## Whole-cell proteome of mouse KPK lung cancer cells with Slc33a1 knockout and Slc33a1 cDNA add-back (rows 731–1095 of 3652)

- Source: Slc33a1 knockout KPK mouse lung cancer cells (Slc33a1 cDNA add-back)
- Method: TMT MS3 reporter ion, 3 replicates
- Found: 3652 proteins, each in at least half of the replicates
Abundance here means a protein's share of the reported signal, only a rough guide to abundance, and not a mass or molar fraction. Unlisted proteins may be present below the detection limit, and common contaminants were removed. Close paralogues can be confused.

symbol,protein,abundance (%)
Ddx6,Probable ATP-dependent RNA helicase DDX6,0.037
Aldh9a1,4-trimethylaminobutyraldehyde dehydrogenase,0.037
Sorbs2,Sorbin and SH3 domain-containing protein 2,0.036
Yme1l1,ATP-dependent zinc metalloprotease YME1L1,0.036
Pgm1,Phosphoglucomutase-1,0.036
Eif1,Eukaryotic translation initiation factor 1,0.036
Ndufa10,"NADH dehydrogenase [ubiquinone] 1 alpha subcomplex subunit 10, mitochondrial",0.036
Txnrd1,"Thioredoxin reductase 1, cytoplasmic",0.036
Ran,GTP-binding nuclear protein Ran,0.036
Itgav,Integrin alpha-V,0.036
Hnrnpd,Heterogeneous nuclear ribonucleoprotein D0,0.036
Ogdhl,Ogdhl protein,0.036
Skp1,S-phase kinase-associated protein 1,0.036
Mpp1,55 kDa erythrocyte membrane protein,0.036
Rpl17,Large ribosomal subunit protein uL22,0.036
Prrc2a,Protein PRRC2A,0.036
Mta2,Metastasis-associated protein MTA2,0.036
Eps8,Epidermal growth factor receptor kinase substrate 8,0.035
Axl,Tyrosine-protein kinase receptor UFO,0.035
Fis1,Mitochondrial fission 1 protein,0.035
Ppp1ca,Serine/threonine-protein phosphatase PP1-alpha catalytic subunit,0.035
Wdr82,WD repeat-containing protein 82,0.035
Hadh,"Hydroxyacyl-coenzyme A dehydrogenase, mitochondrial",0.035
Vapb,"Vesicle-associated membrane protein, associated protein B and C",0.035
Me2,"NAD-dependent malic enzyme, mitochondrial",0.035
Prpf19,Pre-mRNA-processing factor 19,0.035
Srp68,Signal recognition particle subunit SRP68,0.035
Tmem214,Transmembrane protein 214,0.035
Rac1,Ras-related C3 botulinum toxin substrate 1,0.035
Cops6,COP9 signalosome complex subunit 6,0.035
Eps15,Epidermal growth factor receptor substrate 15,0.035
Uqcrc1,"Cytochrome b-c1 complex subunit 1, mitochondrial",0.035
Acsl3,Fatty acid CoA ligase Acsl3,0.035
Ndufa13,NADH dehydrogenase [ubiquinone] 1 alpha subcomplex subunit 13,0.035
Qars1,Glutamine--tRNA ligase,0.035
S100a16,Protein S100-A16,0.035
Ap2m1,AP-2 complex subunit mu,0.035
Clpx,"ATP-dependent clpX-like chaperone, mitochondrial",0.035
H4bc24,Histone H2B,0.035
Rai14,Ankycorbin,0.035
Rab21,Ras-related protein Rab-21,0.035
Nckap1,Nck-associated protein 1,0.035
Kif4,Chromosome-associated kinesin KIF4,0.035
Uqcrc2,"Cytochrome b-c1 complex subunit 2, mitochondrial",0.035
Aip,AH receptor-interacting protein,0.035
Acsl5,Long-chain-fatty-acid--CoA ligase 5,0.035
Anxa8,Annexin A8,0.035
Sgpl1,Sphingosine-1-phosphate lyase 1,0.035
Btf3,Transcription factor BTF3,0.035
Psmd8,26S proteasome non-ATPase regulatory subunit 8,0.034
Mrpl11,Large ribosomal subunit protein uL11m,0.034
Dynll1,"Dynein light chain 1, cytoplasmic",0.034
Vac14,Protein VAC14 homolog,0.034
Anp32e,Acidic leucine-rich nuclear phosphoprotein 32 family member E,0.034
Cttn,Src substrate cortactin,0.034
Ube2i,SUMO-conjugating enzyme UBC9,0.034
Lyar,Cell growth-regulating nucleolar protein,0.034
Prps1l3,Ribose-phosphate diphosphokinase,0.034
U2af2,Splicing factor U2AF 65 kDa subunit,0.034
Psmd7,26S proteasome non-ATPase regulatory subunit 7,0.034
Hmgb1,High mobility group protein B1,0.034
Pebp1,Phosphatidylethanolamine-binding protein 1,0.034
Drg1,Developmentally-regulated GTP-binding protein 1,0.034
Uqcrb,Cytochrome b-c1 complex subunit 7,0.034
Capzb,F-actin-capping protein subunit beta,0.034
Lrrc40,Leucine-rich repeat-containing protein 40,0.034
Ogfr,Opioid growth factor receptor,0.034
Usp7,Ubiquitin carboxyl-terminal hydrolase 7,0.034
Ash2l,Set1/Ash2 histone methyltransferase complex subunit ASH2,0.034
Txndc5,Thioredoxin domain-containing protein 5,0.034
Zc3h18,Zinc finger CCCH domain-containing protein 18,0.034
Sec31a,Protein transport protein Sec31A,0.034
Pdcd5,Programmed cell death protein 5,0.034
Ddx47,Probable ATP-dependent RNA helicase DDX47,0.034
Dnajb11,DnaJ homolog subfamily B member 11,0.034
Rab34,Ras-related protein Rab-34,0.033
Ndufv2,"NADH dehydrogenase [ubiquinone] flavoprotein 2, mitochondrial",0.033
Dap3,"28S ribosomal protein S29, mitochondrial",0.033
Pfdn4,Prefoldin subunit 4,0.033
Prpf3,U4/U6 small nuclear ribonucleoprotein Prp3,0.033
Mre11,Double-strand break repair protein MRE11,0.033
Champ1,Chromosome alignment-maintaining phosphoprotein 1,0.033
Glod4,Glyoxalase domain-containing protein 4,0.033
Bcas2,Pre-mRNA-splicing factor SPF27,0.033
P4ha1,Prolyl 4-hydroxylase subunit alpha-1,0.033
Rfc5,Replication factor C subunit 5,0.033
Arf1,ADP-ribosylation factor 1,0.033
Nup107,Nuclear pore complex protein Nup107,0.033
Tsfm,"Elongation factor Ts, mitochondrial",0.033
Tnks1bp1,182 kDa tankyrase-1-binding protein,0.033
Prkar2a,"Protein kinase, cAMP dependent regulatory, type II alpha",0.033
Raver1,Ribonucleoprotein PTB-binding 1,0.033
Spr,Sepiapterin reductase,0.033
Dhrs1,Dehydrogenase/reductase SDR family member 1,0.033
Rab2a,Ras-related protein Rab-2A,0.033
Myef2,Myelin expression factor 2,0.033
Alyref,THO complex subunit 4,0.033
Sart3,"Spliceosome associated factor 3, U4/U6 recycling protein",0.033
Gatd3,"Glutamine amidotransferase-like class 1 domain-containing protein 3, mitochondrial",0.033
Pds5b,Sister chromatid cohesion protein PDS5 homolog B,0.033
Vapa,Vesicle-associated membrane protein-associated protein A,0.033
Hpcal1,Hippocalcin-like protein 1,0.033
Mrps17,Small ribosomal subunit protein uS17m,0.033
Uqcrfs1,"Cytochrome b-c1 complex subunit Rieske, mitochondrial",0.032
Mpdu1,Mannose-P-dolichol utilization defect 1 protein,0.032
Dnajc10,DnaJ homolog subfamily C member 10,0.032
Podxl,Podocalyxin,0.032
Hnrnpl,Heterogeneous nuclear ribonucleoprotein L,0.032
Trim33,E3 ubiquitin-protein ligase TRIM33,0.032
Psma1,Proteasome subunit alpha type-1,0.032
Rab27b,Ras-related protein Rab-27B,0.032
Dek,Protein DEK,0.032
Dhx9,RNA helicase,0.032
Impdh2,Inosine-5'-monophosphate dehydrogenase 2,0.032
Srpk1,SRSF protein kinase 1,0.032
Ythdf1,YTH domain-containing family protein 1,0.032
Ndufb5,"NADH dehydrogenase [ubiquinone] 1 beta subcomplex subunit 5, mitochondrial",0.032
Fat1,FAT atypical cadherin 1,0.032
Sars,Seryl-tRNA synthetase,0.032
Ptprk,Protein-tyrosine-phosphatase,0.032
Rpl32,Large ribosomal subunit protein eL32,0.032
Cars1,"Cysteine--tRNA ligase, cytoplasmic",0.032
Hmox1,Heme oxygenase 1,0.032
Supt16,FACT complex subunit,0.031
Acad9,"Complex I assembly factor ACAD9, mitochondrial",0.031
Atxn2l,Ataxin-2-like protein,0.031
Acox1,Peroxisomal acyl-coenzyme A oxidase 1,0.031
Anln,Anillin,0.031
Ergic1,Endoplasmic reticulum-Golgi intermediate compartment protein 1,0.031
Hnrnpll,Heterogeneous nuclear ribonucleoprotein L-like,0.031
Clpp,"ATP-dependent Clp protease proteolytic subunit, mitochondrial",0.031
Ipo4,Importin-4,0.031
Tecr,Gpsn2 protein,0.031
Fkbp2,Peptidyl-prolyl cis-trans isomerase FKBP2,0.031
Srpra,Signal recognition particle receptor subunit alpha,0.031
Dis3,Exosome complex exonuclease RRP44,0.031
Dlat,"Dihydrolipoyllysine-residue acetyltransferase component of pyruvate dehydrogenase complex, mitochondrial",0.031
FAM120A,Constitutive coactivator of PPAR-gamma-like protein 1,0.031
Lbr,Delta(14)-sterol reductase LBR,0.031
Myl12b,Myosin regulatory light chain 12B,0.031
Kif2a,Kinesin-like protein,0.031
Cavin2,Caveolae-associated protein 2,0.031
Rhot1,Mitochondrial Rho GTPase 1,0.031
Sae1,SUMO-activating enzyme subunit 1,0.031
Emc8,ER membrane protein complex subunit 8,0.031
Htatsf1,17S U2 SnRNP complex component HTATSF1,0.031
Acsf2,"Medium-chain acyl-CoA ligase ACSF2, mitochondrial",0.031
Ssr1,Translocon-associated protein subunit alpha,0.031
Prpf6,Pre-mRNA-processing factor 6,0.031
Cadm1,Cell adhesion molecule 1,0.03
Mpst,3-mercaptopyruvate sulfurtransferase,0.03
Taf15,"TAF15 RNA polymerase II, TATA box binding protein (TBP)-associated factor",0.03
Sart1,U4/U6.U5 tri-snRNP-associated protein 1,0.03
Ubtf,Nucleolar transcription factor 1,0.03
Khdrbs1,"KH domain-containing, RNA-binding, signal transduction-associated protein 1",0.03
Adss2,Adenylosuccinate synthetase isozyme 2,0.03
Mrps22,Small ribosomal subunit protein mS22,0.03
Slc7a11,Cystine/glutamate transporter,0.03
Gcsh,"Glycine cleavage system H protein, mitochondrial",0.03
Fkbp11,Peptidyl-prolyl cis-trans isomerase FKBP11,0.03
Cox5b-ps,Cytochrome c oxidase polypeptide Vb,0.03
Srsf11,Serine and arginine-rich-splicing factor 11,0.03
Mob4,MOB-like protein phocein,0.03
Srrm2,Serine/arginine repetitive matrix protein 2,0.03
Nup50,Nuclear pore complex protein Nup50,0.03
Rbbp4,Histone-binding protein RBBP4,0.03
Abcc1,Multidrug resistance-associated protein 1,0.03
Rps12,40S ribosomal protein S12,0.03
Timm44,Mitochondrial import inner membrane translocase subunit TIM44,0.03
Rab5c,Ras-related protein Rab-5C,0.03
Pfas,Phosphoribosylformylglycinamidine synthase,0.03
Ap3b1,AP-3 complex subunit beta-1,0.03
Crkl,Crk-like protein,0.03
Rpl11,Large ribosomal subunit protein uL5,0.03
Ndufb10,NADH dehydrogenase [ubiquinone] 1 beta subcomplex subunit 10,0.03
Ccar1,Cell division cycle and apoptosis regulator protein 1,0.03
Utp20,Small subunit processome component 20 homolog,0.029
Usp47,Ubiquitin carboxyl-terminal hydrolase 47,0.029
Dnajc3,DnaJ homolog subfamily C member 3,0.029
Pfdn5,Prefoldin subunit 5,0.029
Met,HGF/SF receptor,0.029
Spp1,Osteopontin,0.029
Ndufa4,Cytochrome c oxidase subunit NDUFA4,0.029
Atp5me,"ATP synthase F(0) complex subunit e, mitochondrial",0.029
Eif3f,Eukaryotic translation initiation factor 3 subunit F,0.029
Sod1,Superoxide dismutase [Cu-Zn],0.029
Hmox2,Heme oxygenase 2,0.029
Pdlim5,PDZ and LIM domain protein 5,0.029
Acbd3,Golgi resident protein GCP60,0.029
Erp44,Endoplasmic reticulum resident protein 44,0.029
Asph,Aspartyl/asparaginyl beta-hydroxylase,0.029
Psma6,Proteasome subunit alpha type-6,0.029
Aaas,Aladin,0.029
Dhx36,ATP-dependent DNA/RNA helicase DHX36,0.029
Marcks,Myristoylated alanine-rich C-kinase substrate,0.029
Banf1,Barrier-to-autointegration factor,0.029
2200002D01Rik,RIKEN cDNA 2200002D01 gene,0.029
Atad3a,ATPase family AAA domain-containing protein 3A,0.029
Fubp3,Far upstream element (FUSE)-binding protein 3,0.029
Rpl18,Large ribosomal subunit protein eL18,0.028
Pcmt1,Protein-L-isoaspartate O-methyltransferase,0.028
Ndufb7,NADH dehydrogenase [ubiquinone] 1 beta subcomplex subunit 7,0.028
Ap3d1,AP-3 complex subunit delta-1,0.028
Cyb5r1,NADH-cytochrome b5 reductase 1,0.028
Cdh2,Cadherin-2,0.028
Crot,Peroxisomal carnitine O-octanoyltransferase,0.028
Micu1,"Calcium uptake protein 1, mitochondrial",0.028
Snx27,Sorting nexin-27,0.028
Snrpd2,Small nuclear ribonucleoprotein Sm D2,0.028
Dlg1,Disks large homolog 1,0.028
Ccdc47,PAT complex subunit CCDC47,0.028
Cdc5l,Cell division cycle 5-like protein,0.028
Cluh,Clustered mitochondria protein homolog,0.028
Ahcyl1,S-adenosylhomocysteine hydrolase-like protein 1,0.028
Psmd5,26S proteasome non-ATPase regulatory subunit 5,0.028
Usp10,Ubiquitin carboxyl-terminal hydrolase 10,0.028
Pak2,Serine/threonine-protein kinase PAK 2,0.028
Prpf31,U4/U6 small nuclear ribonucleoprotein Prp31,0.028
Lnpk,Endoplasmic reticulum junction formation protein lunapark,0.028
Tcea1,Transcription elongation factor A protein 1,0.028
Rab14,Ras-related protein Rab-14,0.028
Mrpl1,Large ribosomal subunit protein uL1m,0.028
Metap2,Methionine aminopeptidase 2,0.028
Ndufs8,"NADH dehydrogenase [ubiquinone] iron-sulfur protein 8, mitochondrial",0.028
Capn1,Calpain-1 catalytic subunit,0.028
Ddx46,Probable ATP-dependent RNA helicase DDX46,0.028
Papss1,Bifunctional 3'-phosphoadenosine 5'-phosphosulfate synthase 1,0.028
Scpep1,Retinoid-inducible serine carboxypeptidase,0.028
Chchd3,MICOS complex subunit Mic19,0.028
Cpsf6,Cleavage and polyadenylation specificity factor subunit 6,0.027
Csnk2a1,Casein kinase II subunit alpha,0.027
Fxr1,RNA-binding protein FXR1,0.027
Dut,Deoxyuridine 5'-triphosphate nucleotidohydrolase,0.027
Timm13,Mitochondrial import inner membrane translocase subunit Tim13,0.027
Hdgfl2,Hepatoma-derived growth factor-related protein 2,0.027
Csnk1a1,Casein kinase I isoform alpha,0.027
Aldh1l2,Mitochondrial 10-formyltetrahydrofolate dehydrogenase,0.027
Abcd3,ATP-binding cassette sub-family D member 3,0.027
Rpl15,Large ribosomal subunit protein eL15,0.027
Mecr,"Enoyl-[acyl-carrier-protein] reductase, mitochondrial",0.027
Slc25a17,Peroxisomal membrane protein PMP34,0.027
Dido1,Death-inducer obliterator 1,0.027
Rock2,Rho-associated protein kinase 2,0.027
Cdc73,Parafibromin,0.027
Ccar2,Cell cycle and apoptosis regulator protein 2,0.027
Otud4,OTU domain-containing protein 4,0.027
Sgta,Small glutamine-rich tetratricopeptide repeat-containing protein alpha,0.027
Gsta1,Glutathione S-transferase A1,0.027
Eif3i,Eukaryotic translation initiation factor 3 subunit I,0.027
Lman2,Vesicular integral-membrane protein VIP36,0.027
Dpm1,Dolichol-phosphate mannosyltransferase subunit 1,0.027
Cnot9,CCR4-NOT transcription complex subunit 9,0.027
Xpnpep1,Xaa-Pro aminopeptidase 1,0.027
Sec61a1,Protein transport protein Sec61 subunit alpha isoform 1,0.027
Atad1,Outer mitochondrial transmembrane helix translocase,0.027
Asns,Asparagine synthetase [glutamine-hydrolyzing],0.027
Erlin2,Erlin-2,0.027
Hspa14,Heat shock 70 kDa protein 14,0.027
Cnn3,Calponin-3,0.027
Aldh3a2,Aldehyde dehydrogenase,0.027
Gaa,Lysosomal alpha-glucosidase,0.027
Hnrnpul1,Heterogeneous nuclear ribonucleoprotein U-like protein 1,0.027
Ddx39a,ATP-dependent RNA helicase DDX39A,0.027
Mogs,Mannosyl-oligosaccharide glucosidase,0.027
Hmga1,High mobility group protein HMG-I/HMG-Y,0.027
Dync1li2,Cytoplasmic dynein 1 light intermediate chain 2,0.026
Ly75,Lymphocyte antigen 75,0.026
Dctn4,Dynactin subunit 4,0.026
Gnl3,Guanine nucleotide-binding protein-like 3,0.026
Cyc1,"Cytochrome c1, heme protein, mitochondrial",0.026
Dnajc13,DnaJ heat shock protein family (Hsp40) member C13,0.026
H1-1,Histone H1.1,0.026
Rhob,Rho-related GTP-binding protein RhoB,0.026
Rpl8,Large ribosomal subunit protein uL2,0.026
Me1,NADP-dependent malic enzyme,0.026
Srp54,Signal recognition particle subunit SRP54,0.026
Cmpk1,UMP-CMP kinase,0.026
Bcl2l13,Bcl-2-like protein 13,0.026
Stub1,E3 ubiquitin-protein ligase CHIP,0.026
Esd,S-formylglutathione hydrolase,0.026
Wnk1,Serine/threonine-protein kinase WNK1,0.026
Psma3,Proteasome subunit alpha type-3,0.026
Pfkl,"ATP-dependent 6-phosphofructokinase, liver type",0.026
Gm2a,Ganglioside GM2 activator,0.026
Scp2,Sterol carrier protein 2,0.026
Nxf1,Nuclear RNA export factor 1,0.026
Gfpt1,Glutamine--fructose-6-phosphate aminotransferase [isomerizing] 1,0.026
Zc3h15,Zinc finger CCCH domain-containing protein 15,0.026
Gnb1,Guanine nucleotide-binding protein G(I)/G(S)/G(T) subunit beta-1,0.025
Acot2,"Acyl-coenzyme A thioesterase 2, mitochondrial",0.025
Ddah1,"N(G),N(G)-dimethylarginine dimethylaminohydrolase 1",0.025
Arhgef2,Guanine nucleotide exchange factor H1,0.025
Rcn2,Reticulocalbin-2,0.025
Sec23a,Protein transport protein Sec23A,0.025
Nt5c2,Cytosolic purine 5'-nucleotidase,0.025
Afg3l1,Mitochondrial inner membrane m-AAA protease component AFG3L1,0.025
Fkbp3,Peptidyl-prolyl cis-trans isomerase FKBP3,0.025
Ndufaf7,"Protein arginine methyltransferase NDUFAF7, mitochondrial",0.025
Mmut,"Methylmalonyl-CoA mutase, mitochondrial",0.025
Fmr1,Fragile X messenger ribonucleoprotein 1,0.025
Rps16,Small ribosomal subunit protein uS9,0.025
Akr1a1,Aldo-keto reductase family 1 member A1,0.025
Gmfb,Glia maturation factor beta,0.025
Pals2,Protein PALS2,0.025
Wapl,Wings apart-like protein homolog,0.025
Gm9774,Predicted pseudogene 9774,0.025
Usp14,Ubiquitin carboxyl-terminal hydrolase 14,0.025
Pbdc1,Protein PBDC1,0.025
Ubxn4,UBX domain-containing protein 4,0.025
Ndufs4,"NADH dehydrogenase [ubiquinone] iron-sulfur protein 4, mitochondrial",0.025
Mrpl49,Large ribosomal subunit protein mL49,0.025
Ddx18,ATP-dependent RNA helicase DDX18,0.025
Agps,Alkylglycerone-phosphate synthase,0.025
Fam136a,Protein FAM136A,0.025
Ewsr1,RNA-binding protein EWS,0.025
Eif4a3,Eukaryotic initiation factor 4A-III,0.025
Nt5c3a,Cytosolic 5'-nucleotidase 3A,0.025
Actr1b,Beta-centractin,0.025
Nceh1,Neutral cholesterol ester hydrolase 1,0.025
Rpl28,Large ribosomal subunit protein eL28,0.025
Copg2,Coatomer subunit gamma-2,0.025
Hprt1,Hypoxanthine-guanine phosphoribosyltransferase,0.025
Gsto1,Glutathione S-transferase omega-1,0.025
Actl6a,Actin-like protein 6A,0.025
Ghitm,Growth hormone-inducible transmembrane protein,0.024
Rdh10,Retinol dehydrogenase 10,0.024
Ssbp1,"Single-stranded DNA-binding protein, mitochondrial",0.024
Septin2,Septin-2,0.024
Actr2,Actin-related protein 2,0.024
Gnai2,Guanine nucleotide-binding protein G(i) subunit alpha-2,0.024
Ccnk,Cyclin-K,0.024
Srek1,Splicing regulatory glutamine/lysine-rich protein 1,0.024
Ldlr,Low-density lipoprotein receptor,0.024
Ndufa7,NADH dehydrogenase [ubiquinone] 1 alpha subcomplex subunit 7,0.024
Rpl30,Large ribosomal subunit protein eL30,0.024
Abhd12,Lysophosphatidylserine lipase ABHD12,0.024
Prpf40a,Pre-mRNA-processing factor 40 homolog A,0.024
Ncstn,Nicastrin,0.024
Psme4,Proteasome activator complex subunit 4,0.024
Hdac2,Histone deacetylase 2,0.024
Tomm22,Mitochondrial import receptor subunit TOM22 homolog,0.024
Hgs,Hepatocyte growth factor-regulated tyrosine kinase substrate,0.024
Mlec,Malectin,0.024
Gk,Glycerol kinase,0.024
Nrd1,"Nardilysin, N-arginine dibasic convertase, NRD convertase 1",0.024
Rnf20,E3 ubiquitin-protein ligase BRE1A,0.024
Rab1b,Ras-related protein Rab-1B,0.024
Sdhb,"Succinate dehydrogenase [ubiquinone] iron-sulfur subunit, mitochondrial",0.024
Vars2,"Valine--tRNA ligase, mitochondrial",0.024
Rpa1,Replication protein A subunit,0.024
Anxa11,Annexin A11,0.024
Samm50,Sorting and assembly machinery component 50 homolog,0.024
Adh5,Alcohol dehydrogenase class-3,0.024
Ankrd17,Ankyrin repeat domain-containing protein 17,0.024
Letm1,Mitochondrial proton/calcium exchanger protein,0.024
Kdm1a,Lysine-specific histone demethylase,0.024
Ctsb,Cathepsin B,0.024
Timm8b,Mitochondrial import inner membrane translocase subunit Tim8 B,0.024
Spag9,C-Jun-amino-terminal kinase-interacting protein 4,0.024
Capza1,F-actin-capping protein subunit alpha,0.024
Cd44,CD44 antigen,0.024
Cnbp,CCHC-type zinc finger nucleic acid binding protein,0.024
Tmed2,Transmembrane emp24 domain-containing protein 2,0.024
Ube2v2,Ubiquitin-conjugating enzyme E2 variant 2,0.024
Hsd17b11,Estradiol 17-beta-dehydrogenase 11,0.024